# Danio rerio tuba8l2 – Tubulin alpha chain

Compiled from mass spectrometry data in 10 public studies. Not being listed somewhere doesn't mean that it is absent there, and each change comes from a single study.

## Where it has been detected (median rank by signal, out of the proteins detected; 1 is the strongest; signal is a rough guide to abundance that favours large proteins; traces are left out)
• gastrointestinal tract — #130 of 1700 (1 study)
• liver — #230 of 3000 (2 studies, 160 to 310)
• ventricle — #310 of 5000 (1 study)
• atrium — #380 of 5300 (1 study)
• testis — #220 of 1100 (1 study)
• eye — #470 of 2700 (1 study)
• heart — #320 of 1200 (1 study)
• heart atrium — #290 of 830 (1 study)
• larval trunk — #770 of 5700 (1 study)
• sperm — #1000 of 4700 (1 study)

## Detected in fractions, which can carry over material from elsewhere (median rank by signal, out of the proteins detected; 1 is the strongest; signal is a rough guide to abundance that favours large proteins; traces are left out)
• brain, myelin — #55 of 480 (1 study)